Title: mlaD (ABC transporter periplasmic substrate-binding protein), Acinetobacter baumannii

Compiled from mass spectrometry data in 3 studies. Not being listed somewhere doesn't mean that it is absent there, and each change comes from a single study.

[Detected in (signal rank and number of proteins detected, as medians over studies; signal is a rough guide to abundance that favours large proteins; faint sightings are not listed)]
• cultured cells | #560 of 1600 (2 studies, 300 to 830)

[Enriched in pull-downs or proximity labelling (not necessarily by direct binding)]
• 1x MIC photoaffinity probe with UV vs DMSO control without probe [Acinetobacter baumannii ATCC 17978 cultures, streptavidin pull-downs after photoaffinity labelling]: 7.8-fold (n=4)
• 1x MIC photoaffinity probe with UV vs the same probe without UV [Acinetobacter baumannii ATCC 17978 cultures, streptavidin pull-downs after photoaffinity labelling]: 7.3-fold (n=4)